== Homo sapiens Cystic fibrosis transmembrane conductance regulator (CFTR) ==

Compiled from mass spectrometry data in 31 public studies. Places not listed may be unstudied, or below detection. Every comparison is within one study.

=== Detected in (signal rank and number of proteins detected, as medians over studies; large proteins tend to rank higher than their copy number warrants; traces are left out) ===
  pancreatic stroma; #780 of 2000 (1 study)
  exocrine pancreas; #1400 of 5800 (2 studies, 1300 to 1600)
  exocrine pancreas parenchyma; #950 of 2500 (1 study)
  Calu-3 cells; #2000 of 7400 (2 studies)
  Calu-3 cells (Homo sapiens with Severe acute respiratory syndrome coronavirus 2); #2000 of 7400 (3 studies, 950 to 2300)
  pancreas; #1600 of 3600 (6 studies, 1000 to 4300)
  pancreatic duct-like organoids; #1800 of 4200 (1 study)
  Caco-2 cells; #3100 of 7400 (1 study)
  Caco-2 cells (Homo sapiens with Severe acute respiratory syndrome coronavirus 2); #3200 of 7400 (1 study)
  pancreatic islets; #2800 of 5800 (2 studies, 2300 to 3300)
  pancreatic tumor; #3800 of 8200 (2 studies, 2300 to 5200)
  liver; #3100 of 4600 (1 study)
  colorectal tumor; #4300 of 8000 (2 studies, 2800 to 5900)
  GP2d cells; #4000 of 6200 (1 study)
  SW1463 cells; #5200 of 8600 (1 study)
  LS180 cells; #7100 of 11000 (1 study)

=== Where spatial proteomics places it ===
  endoplasmic reticulum; CFBE41o- cells
  nucleus; NCI-H727 cells

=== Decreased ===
  ancestral SARS-CoV-2 (3 days) vs not infected — human Calu-3 lung adenocarcinoma cells — 1.3× (n=3)
  alpha variant SARS-CoV-2 (3 days) vs not infected — human Calu-3 lung adenocarcinoma cells — 1.5× (n=3)
  ancestral SARS-CoV-2 (7 days) vs UV-inactivated ancestral virus — human Calu-3 lung adenocarcinoma cells — 1.3× (n=3)
  alpha variant SARS-CoV-2 (7 days) vs not infected — human Calu-3 lung adenocarcinoma cells — 1.7× (n=3)
  differentiated cells vs stem cells — differentiated epithelial cells of human colon organoids grown in vitro vs stem cells of human colon organoids grown in vitro — 2× (n=3)
  neoplastic parenchyma vs histologically healthy acinar parenchyma — microdissected parenchymal regions of pancreas from pancreatic ductal adenocarcinoma patients — 2.8× (n=9)
  PSTK knockout vs wild type, both treated with BSO — human HT-1080 cells — 2.5× (n=5)
  iPSC 201B7 vs parental dermal fibroblasts — human induced pluripotent stem cells 201B7 vs human dermal fibroblasts HDF1388 in culture — quantified only in Fibroblasts (n=3)
  pancreatoblastoma vs normal — formalin-fixed paraffin-embedded pancreas tissue from people — quantified only in normal (n=9)
  pancreatic ductal adenocarcinoma vs normal — formalin-fixed paraffin-embedded pancreas tissue from people — quantified only in normal (n=9)
  hypoxia vs normoxia, both at pH 6.4 — human SW1222 colorectal cancer cells — 2.4× (n=3)

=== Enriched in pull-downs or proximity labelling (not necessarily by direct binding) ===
  APEX2-CFTR WT pull-down vs non-transfected cells — streptavidin pull-downs of biotinylated proteins from human HEK293 cells — quantified only in APEX2-CFTR WT (n=3)
  TurboID-CFTR WT pull-down vs non-transfected cells — streptavidin pull-downs of biotinylated proteins from human HEK293 cells — quantified only in TurboID-CFTR WT (n=4)

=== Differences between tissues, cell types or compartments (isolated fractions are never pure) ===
  ductal organoids vs exocrine tissue — Homo sapiens — quantified only in Exocrine tissue (n=2)
  islets vs exocrine tissue, non-pregnant — Homo sapiens — 2.5× lower (n=6)

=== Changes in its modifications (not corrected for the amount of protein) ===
  S1442 and/or S1444 phosphorylation (P13569): activation for 15 min vs unstimulated — human Jurkat T cells — 4.3× higher (n=3)
  S1442 and/or S1444 phosphorylation (P13569): activation for 18 h vs unstimulated — human Jurkat T cells — 2× higher (n=3)